# Protein content of the mouse nucleus accumbens shell (C3H/HeJ, sub-chronic nicotine study) (rows 1–322 of 1610)

Nucleus accumbens shell punches were collected from male and female C3H/HeJ mice that had been through a nicotine conditioned place preference procedure. In that procedure nicotine or saline was injected under the skin on alternating days over six days. Tissue was taken shortly after the final preference test. The ranking pools both sexes and both treatments.

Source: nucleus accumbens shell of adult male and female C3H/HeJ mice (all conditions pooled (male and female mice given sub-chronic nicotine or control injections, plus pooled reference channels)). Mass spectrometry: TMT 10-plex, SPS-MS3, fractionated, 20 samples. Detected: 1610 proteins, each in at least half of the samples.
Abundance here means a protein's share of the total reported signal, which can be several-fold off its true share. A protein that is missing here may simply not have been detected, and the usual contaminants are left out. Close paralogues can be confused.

Tuba1b (Tubulin alpha-1B chain): 27000 ppm; Actb (Actin, cytoplasmic 1): 23000 ppm; Tubb4b (Tubulin beta-4B chain): 19000 ppm; Atp1a3 (Sodium/potassium-transporting ATPase subunit alpha-3): 18000 ppm; Sptan1 (Spectrin alpha chain, non-erythrocytic 1): 14000 ppm; Dpysl2 (Dihydropyrimidinase-related protein 2): 11000 ppm; Gapdh (Glyceraldehyde-3-phosphate dehydrogenase): 11000 ppm; Ckb (Creatine kinase B-type): 11000 ppm; Atp5f1b (ATP synthase F(1) complex catalytic subunit beta, mitochondrial): 11000 ppm; Cltc (Clathrin heavy chain 1): 11000 ppm; Eno1 (Alpha-enolase): 11000 ppm; Sptbn1 (Spectrin beta chain, non-erythrocytic 1): 9000 ppm; Atp5f1a (ATP synthase F(1) complex subunit alpha, mitochondrial): 9000 ppm; Basp1 (Brain acid soluble protein 1): 9000 ppm; Hspa8 (Heat shock cognate 71 kDa protein): 8000 ppm; Ywhaz (14-3-3 protein zeta/delta): 7800 ppm; Aldoa (Fructose-bisphosphate aldolase A): 7300 ppm; Pkm (Pyruvate kinase PKM): 7000 ppm; Mdh2 (Malate dehydrogenase, mitochondrial): 6900 ppm; Ywhae (14-3-3 protein epsilon): 6700 ppm; Hsp90ab1 (Heat shock protein HSP 90-beta): 6500 ppm; Tubb2a (Tubulin beta-2A chain): 6300 ppm; Gap43 (Neuromodulin): 6200 ppm.
Map2 (Microtubule-associated protein 2): 6200 ppm; Stxbp1 (Syntaxin-binding protein 1): 6100 ppm; Nsf (Vesicle-fusing ATPase): 5900 ppm; Aco2 (Aconitate hydratase, mitochondrial): 5800 ppm; Map1a (Microtubule-associated protein 1A): 5200 ppm; Hk1 (Hexokinase-1): 5000 ppm; Calm3/Calm2/Calm1 (Calmodulin-3): 4600 ppm; Atp1a1 (Sodium/potassium-transporting ATPase subunit alpha-1): 4400 ppm; Ncam1 (Neural cell adhesion molecule 1): 4200 ppm; Slc1a2 (Excitatory amino acid transporter 2): 4200 ppm; Ywhag (14-3-3 protein gamma): 4200 ppm; Ldhb (L-lactate dehydrogenase B chain): 4100 ppm; Pgam1 (Phosphoglycerate mutase 1): 4100 ppm; Gnao1 (Guanine nucleotide-binding protein G(o) subunit alpha): 4000 ppm; Syn1 (Synapsin-1): 3900 ppm; Ppp3ca (Protein phosphatase 3 catalytic subunit alpha): 3800 ppm; Vdac1 (Non-selective voltage-gated ion channel VDAC1): 3800 ppm; Atp1b1 (Sodium/potassium-transporting ATPase subunit beta-1): 3700 ppm; Pacsin1 (Protein kinase C and casein kinase substrate in neurons protein 1): 3600 ppm; Slc25a4 (ADP/ATP translocase 1): 3500 ppm; Atp2b1 (Plasma membrane calcium-transporting ATPase 1): 3500 ppm; Snca (Alpha-synuclein): 3500 ppm; Atp6v1a (V-type proton ATPase catalytic subunit A): 3400 ppm.
Tpi1 (Triosephosphate isomerase): 3400 ppm; Got2 (Aspartate aminotransferase, mitochondrial): 3400 ppm; Ap2b1 (AP-2 complex subunit beta): 3300 ppm; Ppia (Peptidyl-prolyl cis-trans isomerase A): 3200 ppm; Mbp (Myelin basic protein): 3200 ppm; Hist1h2bp/H2bc12/H2bc4/… (Histone H2B type 1-P): 3200 ppm; Mdh1 (Malate dehydrogenase, cytoplasmic): 3200 ppm; Gnb1 (Guanine nucleotide-binding protein G(I)/G(S)/G(T) subunit beta-1): 3200 ppm; Actn1 (Alpha-actinin-1): 3100 ppm; Pcp4 (Calmodulin regulator protein PCP4): 3100 ppm; Ppp1r1b (Protein phosphatase 1 regulatory subunit 1B): 3100 ppm; Ckmt1 (Creatine kinase U-type, mitochondrial): 3100 ppm; Gpm6a (Neuronal membrane glycoprotein M6-a): 2900 ppm; Pgk1 (Phosphoglycerate kinase 1): 2900 ppm; Abat (4-aminobutyrate aminotransferase, mitochondrial): 2900 ppm; Dnm1 (Dynamin-1): 2900 ppm; Dync1h1 (Cytoplasmic dynein 1 heavy chain 1): 2900 ppm; Map6 (Microtubule-associated protein 6): 2900 ppm; Camk2b (Calcium/calmodulin-dependent protein kinase type II subunit beta): 2800 ppm; Ldha (L-lactate dehydrogenase A chain): 2800 ppm; Plp1 (Myelin proteolipid protein): 2800 ppm; Tubb3 (Tubulin beta-3 chain): 2800 ppm; Hspd1 (60 kDa heat shock protein, mitochondrial): 2800 ppm.
Cfl1 (Cofilin-1): 2800 ppm; Immt (MICOS complex subunit Mic60): 2700 ppm; Tuba4a (Tubulin alpha-4A chain): 2700 ppm; Atp6v1b2 (V-type proton ATPase subunit B, brain isoform): 2600 ppm; Atp1a2 (Sodium/potassium-transporting ATPase subunit alpha-2): 2600 ppm; Sucla2 (Succinate--CoA ligase [ADP-forming] subunit beta, mitochondrial): 2600 ppm; Ap2a1 (AP-2 complex subunit alpha-1): 2600 ppm; Snap25 (Synaptosomal-associated protein 25): 2600 ppm; Rab3a (Ras-related protein Rab-3A): 2500 ppm; Cnp (2',3'-cyclic-nucleotide 3'-phosphodiesterase): 2500 ppm; Hspa4 (Heat shock 70 kDa protein 4): 2500 ppm; Glud1 (Glutamate dehydrogenase 1, mitochondrial): 2500 ppm; Prkar2b (cAMP-dependent protein kinase type II-beta regulatory subunit): 2500 ppm; Eno2 (Gamma-enolase): 2400 ppm; Cox5b (Cytochrome c oxidase subunit 5B, mitochondrial): 2400 ppm; Glul (Glutamine synthetase): 2400 ppm; Cs (Citrate synthase, mitochondrial): 2300 ppm; Atp6v0a1 (V-type proton ATPase 116 kDa subunit a 1): 2300 ppm; Akap5 (A-kinase anchor protein 5): 2300 ppm; H4c1 (Histone H4): 2300 ppm; Syn2 (Synapsin-2): 2200 ppm; Myh10 (Myosin-10): 2200 ppm; Stx1b (Syntaxin-1B): 2200 ppm.
Prdx5 (Peroxiredoxin-5, mitochondrial): 2200 ppm; Gpi (Glucose-6-phosphate isomerase): 2200 ppm; Camk2a (Calcium/calmodulin-dependent protein kinase type II subunit alpha): 2200 ppm; Vcp (Transitional endoplasmic reticulum ATPase): 2100 ppm; Uchl1 (Ubiquitin carboxyl-terminal hydrolase isozyme L1): 2100 ppm; Uqcrc2 (Cytochrome b-c1 complex subunit 2, mitochondrial): 2100 ppm; Tomm70 (Mitochondrial import receptor subunit TOM70): 2100 ppm; Uba1 (Ubiquitin-like modifier-activating enzyme 1): 2100 ppm; Slc25a5 (ADP/ATP translocase 2): 2100 ppm; Atp5pd (ATP synthase peripheral stalk subunit d, mitochondrial): 2000 ppm; Septin7 (Septin-7): 2000 ppm; Cap1 (Adenylyl cyclase-associated protein 1): 2000 ppm; Eef1a2 (Elongation factor 1-alpha 2): 1900 ppm; Idh3a (Isocitrate dehydrogenase [NAD] subunit alpha, mitochondrial): 1900 ppm; Ank2 (Ankyrin-2): 1900 ppm; Atp2a2 (Sarcoplasmic/endoplasmic reticulum calcium ATPase 2): 1900 ppm; Atp5pf (ATP synthase peripheral stalk subunit F6, mitochondrial): 1900 ppm; Pebp1 (Phosphatidylethanolamine-binding protein 1): 1900 ppm; Septin5 (Septin-5): 1900 ppm; Atp2b2 (Plasma membrane calcium-transporting ATPase 2): 1900 ppm; Pdhb (Pyruvate dehydrogenase E1 component subunit beta, mitochondrial): 1800 ppm; Tubb4a (Tubulin beta-4A chain): 1800 ppm; Plec (Plectin): 1800 ppm.
Gdi1 (Rab GDP dissociation inhibitor alpha): 1800 ppm; Nefm (Neurofilament medium polypeptide): 1800 ppm; Acta1/Actc1/Actg2/… (Actin, alpha skeletal muscle): 1800 ppm; Atp5f1c (ATP synthase F(1) complex subunit gamma, mitochondrial): 1800 ppm; Fh (Fumarate hydratase, mitochondrial): 1800 ppm; Pdha1 (Pyruvate dehydrogenase E1 component subunit alpha, somatic form, mitochondrial): 1800 ppm; Uqcrc1 (Cytochrome b-c1 complex subunit 1, mitochondrial): 1700 ppm; Ppp2r1a (Serine/threonine-protein phosphatase 2A 65 kDa regulatory subunit A alpha isoform): 1700 ppm; Hsp90aa1 (Heat shock protein HSP 90-alpha): 1700 ppm; Opa1 (Dynamin-like GTPase OPA1, mitochondrial): 1700 ppm; Tppp (Tubulin polymerization-promoting protein): 1700 ppm; Crmp1 (Dihydropyrimidinase-related protein 1): 1700 ppm; Syp (Synaptophysin): 1700 ppm; Acat1 (Acetyl-CoA acetyltransferase, mitochondrial): 1700 ppm; Amph (Amphiphysin): 1700 ppm; Aldh5a1 (Succinate-semialdehyde dehydrogenase, mitochondrial): 1700 ppm; Napb (Beta-soluble NSF attachment protein): 1600 ppm; Epb41l1 (Band 4.1-like protein 1): 1600 ppm; Ncdn (Neurochondrin): 1600 ppm; Rtn1 (Reticulon-1): 1600 ppm; H1-3 (Histone H1.3): 1600 ppm; Hnrnpa2b1 (Heterogeneous nuclear ribonucleoproteins A2/B1): 1600 ppm; Sh3gl2 (Endophilin-A1): 1600 ppm.
Ap2a2 (AP-2 complex subunit alpha-2): 1600 ppm; Cntn1 (Contactin-1): 1600 ppm; Bsn (Protein bassoon): 1600 ppm; Add1 (Alpha-adducin): 1600 ppm; Dpysl3 (Dihydropyrimidinase-related protein 3): 1500 ppm; Slc25a3 (Solute carrier family 25 member 3): 1500 ppm; Rac1/Rac3/Rac2 (Ras-related C3 botulinum toxin substrate 1): 1500 ppm; Sfxn3 (Sideroflexin-3): 1500 ppm; Pfkm (ATP-dependent 6-phosphofructokinase, muscle type): 1500 ppm; Nme1 (Nucleoside diphosphate kinase A): 1500 ppm; Vdac2 (Non-selective voltage-gated ion channel VDAC2): 1500 ppm; Hsph1 (Heat shock protein 105 kDa): 1500 ppm; Park7 (Parkinson disease protein 7 homolog): 1500 ppm; Cend1 (Cell cycle exit and neuronal differentiation protein 1): 1500 ppm; Hpca (Neuron-specific calcium-binding protein hippocalcin): 1500 ppm; Ndufs1 (NADH-ubiquinone oxidoreductase 75 kDa subunit, mitochondrial): 1500 ppm; Slc25a12 (Electrogenic aspartate/glutamate antiporter SLC25A12, mitochondrial): 1500 ppm; Dld (Dihydrolipoyl dehydrogenase, mitochondrial): 1400 ppm; Tmsb10 (Thymosin beta-10): 1400 ppm; Epb41l3 (Band 4.1-like protein 3): 1400 ppm; Mapt (Microtubule-associated protein tau): 1400 ppm; Camkv (CaM kinase-like vesicle-associated protein): 1400 ppm; Prkcg (Protein kinase C gamma type): 1400 ppm.
Atp6v0d1 (V-type proton ATPase subunit d 1): 1400 ppm; Sdha (Succinate dehydrogenase [ubiquinone] flavoprotein subunit, mitochondrial): 1400 ppm; Nefl (Neurofilament light polypeptide): 1400 ppm; Sod2 (Superoxide dismutase [Mn], mitochondrial): 1400 ppm; Hspe1 (10 kDa heat shock protein, mitochondrial): 1400 ppm; Gpm6b (Neuronal membrane glycoprotein M6-b): 1400 ppm; Tufm (Elongation factor Tu, mitochondrial): 1400 ppm; Pde1b (Dual specificity calcium/calmodulin-dependent 3',5'-cyclic nucleotide phosphodiesterase 1B): 1400 ppm; Fkbp1a (Peptidyl-prolyl cis-trans isomerase FKBP1A): 1300 ppm; Cadm3 (Cell adhesion molecule 3): 1300 ppm; Cox4i1 (Cytochrome c oxidase subunit 4 isoform 1, mitochondrial): 1300 ppm; Tnr (Tenascin-R): 1300 ppm; Gnb2 (Guanine nucleotide-binding protein G(I)/G(S)/G(T) subunit beta-2): 1300 ppm; Prdx2 (Peroxiredoxin-2): 1300 ppm; Rab1a (Ras-related protein Rab-1A): 1300 ppm; Ppp3r1 (Calcineurin subunit B type 1): 1300 ppm; Stip1 (Stress-induced-phosphoprotein 1): 1300 ppm; Cct8 (T-complex protein 1 subunit theta): 1300 ppm; Atp5pb (ATP synthase peripheral stalk subunit b, mitochondrial): 1300 ppm; Map1b (Microtubule-associated protein 1B): 1300 ppm; Slc17a7 (Vesicular glutamate transporter 1): 1300 ppm; Baiap2 (BAR/IMD domain-containing adapter protein 2): 1300 ppm; Ap2m1 (AP-2 complex subunit mu): 1300 ppm.
Sod1 (Superoxide dismutase [Cu-Zn]): 1300 ppm; Septin6 (Septin-6): 1200 ppm; Gng7 (Guanine nucleotide-binding protein G(I)/G(S)/G(O) subunit gamma-7): 1200 ppm; Prdx1 (Peroxiredoxin-1): 1200 ppm; Hspa9 (Stress-70 protein, mitochondrial): 1200 ppm; Otub1 (Ubiquitin thioesterase OTUB1): 1200 ppm; Stx1a (Syntaxin-1A): 1200 ppm; Nptn (Neuroplastin): 1200 ppm; Mt3 (Metallothionein-3): 1200 ppm; Dlat (Dihydrolipoyllysine-residue acetyltransferase component of pyruvate dehydrogenase complex, mitochondrial): 1200 ppm; Ndufa4 (Cytochrome c oxidase subunit NDUFA4): 1200 ppm; Arhgdia (Rho GDP-dissociation inhibitor 1): 1200 ppm; Acly (ATP-citrate synthase): 1200 ppm; Aldoc (Fructose-bisphosphate aldolase C): 1200 ppm; Dlg4 (Disks large homolog 4): 1200 ppm; Hspa5 (Endoplasmic reticulum chaperone BiP): 1200 ppm; Atp6v1e1 (V-type proton ATPase subunit E 1): 1200 ppm; Ywhah (14-3-3 protein eta): 1200 ppm; Ywhaq (14-3-3 protein theta): 1200 ppm; Gatd3 (Glutamine amidotransferase-like class 1 domain-containing protein 3, mitochondrial): 1200 ppm; Prkcb (Protein kinase C beta type): 1100 ppm; Vdac3 (Non-selective voltage-gated ion channel VDAC3): 1100 ppm; Dlg2 (Disks large homolog 2): 1100 ppm.
Synj1 (Synaptojanin-1): 1100 ppm; Aak1 (AP2-associated protein kinase 1): 1100 ppm; Pdia3 (Protein disulfide-isomerase A3): 1100 ppm; Hnrnpk (Heterogeneous nuclear ribonucleoprotein K): 1100 ppm; Tpm3 (Tropomyosin alpha-3 chain): 1100 ppm; Arf1/Arf3/Arf2 (ADP-ribosylation factor 1): 1100 ppm; Dpysl4 (Dihydropyrimidinase-related protein 4): 1100 ppm; Cplx2 (Complexin-2): 1100 ppm; Vapa (Vesicle-associated membrane protein-associated protein A): 1100 ppm; Syngr1 (Synaptogyrin-1): 1100 ppm; Palm (Paralemmin-1): 1100 ppm; Eef2 (Elongation factor 2): 1100 ppm; Tkt (Transketolase): 1100 ppm; Actn2 (Alpha-actinin-2): 1100 ppm; Atp6v1c1 (V-type proton ATPase subunit C 1): 1100 ppm; Sv2a (Synaptic vesicle glycoprotein 2A): 1100 ppm; Ahcyl1 (S-adenosylhomocysteine hydrolase-like protein 1): 1100 ppm; Snap91 (Clathrin coat assembly protein AP180): 1100 ppm; Slc25a22 (Mitochondrial glutamate carrier 1): 1000 ppm; Uqcrb (Cytochrome b-c1 complex subunit 7): 1000 ppm; Gda (Guanine deaminase): 1000 ppm; Plcb1 (1-phosphatidylinositol 4,5-bisphosphate phosphodiesterase beta-1): 1000 ppm; Ina (Alpha-internexin): 1000 ppm.
Oxct1 (Succinyl-CoA:3-ketoacid coenzyme A transferase 1, mitochondrial): 1000 ppm; Cox5a (Cytochrome c oxidase subunit 5A, mitochondrial): 1000 ppm; Pclo (Protein piccolo): 1000 ppm; Me3 (NADP-dependent malic enzyme, mitochondrial): 1000 ppm; Cyc1 (Cytochrome c1, heme protein, mitochondrial): 1000 ppm; Napg (Gamma-soluble NSF attachment protein): 1000 ppm; Ran/Rasl2-9 (GTP-binding nuclear protein Ran): 1000 ppm; Syt1 (Synaptotagmin-1): 990 ppm; Pdxk (Pyridoxal kinase): 990 ppm; Synpo (Synaptopodin): 990 ppm; Stmn1 (Stathmin): 980 ppm; Cox6b1 (Cytochrome c oxidase subunit 6B1): 980 ppm; Bin1 (Myc box-dependent-interacting protein 1): 970 ppm; Hsp90b1 (Endoplasmin): 970 ppm; Pfkp (ATP-dependent 6-phosphofructokinase, platelet type): 960 ppm; Gstm1 (Glutathione S-transferase Mu 1): 960 ppm; Atp6v1h (V-type proton ATPase subunit H): 960 ppm; Myo5a (Unconventional myosin-Va): 960 ppm; Actr3 (Actin-related protein 3): 950 ppm; Fscn1 (Fascin): 950 ppm; Vsnl1 (Visinin-like protein 1): 940 ppm; Tagln3 (Transgelin-3): 940 ppm; Ywhab (14-3-3 protein beta/alpha): 930 ppm.
Uqcrfs1 (Cytochrome b-c1 complex subunit Rieske, mitochondrial): 920 ppm; Canx (Calnexin): 920 ppm; Dlst (Dihydrolipoyllysine-residue succinyltransferase component of 2-oxoglutarate dehydrogenase complex, mitochondrial): 920 ppm; Prdx6 (Peroxiredoxin-6): 920 ppm; Cand1 (Cullin-associated NEDD8-dissociated protein 1): 920 ppm; Dnm1l (Dynamin-1-like protein): 910 ppm; Marcks (Myristoylated alanine-rich C-kinase substrate): 910 ppm; Eif4a2 (Eukaryotic initiation factor 4A-II): 910 ppm; Cadm2 (Cell adhesion molecule 2): 900 ppm; Ppp1r7 (Protein phosphatase 1 regulatory subunit 7): 900 ppm; Gnai2 (Guanine nucleotide-binding protein G(i) subunit alpha-2): 900 ppm; Vamp2 (Vesicle-associated membrane protein 2): 900 ppm; Pygb (Glycogen phosphorylase, brain form): 900 ppm; Cltb (Clathrin light chain B): 890 ppm; Slc12a5 (Solute carrier family 12 member 5): 880 ppm; Dpysl5 (Dihydropyrimidinase-related protein 5): 870 ppm; Hspa12a (Heat shock 70 kDa protein 12A): 870 ppm; Gpd2 (Glycerol-3-phosphate dehydrogenase, mitochondrial): 860 ppm; Ppp1ca (Serine/threonine-protein phosphatase PP1-alpha catalytic subunit): 860 ppm; Add2 (Beta-adducin): 850 ppm; Actr2 (Actin-related protein 2): 850 ppm; Hspa4l (Heat shock 70 kDa protein 4L): 850 ppm; Cisd1 (CDGSH iron-sulfur domain-containing protein 1): 850 ppm.
Syngap1 (Ras/Rap GTPase-activating protein SynGAP): 850 ppm; Rps2 (Small ribosomal subunit protein uS5): 850 ppm; Atp5me (ATP synthase F(0) complex subunit e, mitochondrial): 850 ppm; Hbb-b2 (Hemoglobin subunit beta-2): 840 ppm; Tubb5 (Tubulin beta-5 chain): 840 ppm; Ogdh (2-oxoglutarate dehydrogenase complex component E1): 830 ppm; Atp5po (ATP synthase peripheral stalk subunit OSCP, mitochondrial): 820 ppm; Thy1 (Thy-1 membrane glycoprotein): 820 ppm; Calr (Calreticulin): 820 ppm; Cdc42 (Cell division control protein 42 homolog): 820 ppm; Got1 (Aspartate aminotransferase, cytoplasmic): 820 ppm; Phf24 (PHD finger protein 24): 820 ppm; Rab6b (Ras-related protein Rab-6B): 810 ppm; Clta (Clathrin light chain A): 810 ppm; Capzb (F-actin-capping protein subunit beta): 810 ppm; Ppp2ca (Serine/threonine-protein phosphatase 2A catalytic subunit alpha isoform): 800 ppm; Cttn (Src substrate cortactin): 800 ppm; Pura (Transcriptional activator protein Pur-alpha): 790 ppm; Lsamp (Limbic system-associated membrane protein): 790 ppm; Pde2a (cGMP-dependent 3',5'-cyclic phosphodiesterase): 780 ppm; Prkaca (cAMP-dependent protein kinase catalytic subunit alpha): 780 ppm; Slc2a3 (Solute carrier family 2, facilitated glucose transporter member 3): 780 ppm; Oxr1 (Oxidation resistance protein 1): 780 ppm.
Ncam2 (Neural cell adhesion molecule 2): 770 ppm; Ndufv1 (NADH dehydrogenase [ubiquinone] flavoprotein 1, mitochondrial): 770 ppm; Prrt2 (Proline-rich transmembrane protein 2): 770 ppm; Ncl (Nucleolin): 760 ppm; Rps27a/Uba52/Ubb/… (Ubiquitin-ribosomal protein eS31 fusion protein): 760 ppm; Cycs (Cytochrome c, somatic): 760 ppm; Etfa (Electron transfer flavoprotein subunit alpha, mitochondrial): 760 ppm; Septin11 (Septin-11): 750 ppm; Slc3a2 (Amino acid transporter heavy chain SLC3A2): 750 ppm; Matr3 (Matrin-3): 750 ppm; Pfn2 (Profilin-2): 750 ppm; Cyrib (CYFIP-related Rac1 interactor B): 740 ppm; Rab2a/Rab2b (Ras-related protein Rab-2A): 740 ppm; Anxa6 (Annexin A6): 740 ppm; Hnrnpd (Heterogeneous nuclear ribonucleoprotein D0): 730 ppm; Sirpa (Tyrosine-protein phosphatase non-receptor type substrate 1): 730 ppm; Adcy5 (Adenylate cyclase type 5): 720 ppm; Npepps (Puromycin-sensitive aminopeptidase): 710 ppm; Wdr1 (WD repeat-containing protein 1): 710 ppm; Gng2 (Guanine nucleotide-binding protein G(I)/G(S)/G(O) subunit gamma-2): 710 ppm; Dctn2 (Dynactin subunit 2): 710 ppm; Gria2 (Glutamate receptor 2): 710 ppm; Ntm (Neurotrimin): 710 ppm.

The most abundant proteins are tubulins, actin, spectrins, Atp1a3 and glycolytic enzymes, together with presynaptic proteins such as alpha-synuclein, synapsin-1, Stxbp1 and Nsf. The 20 channels come from 16 mice; the other four are pooled reference mixes of the same samples.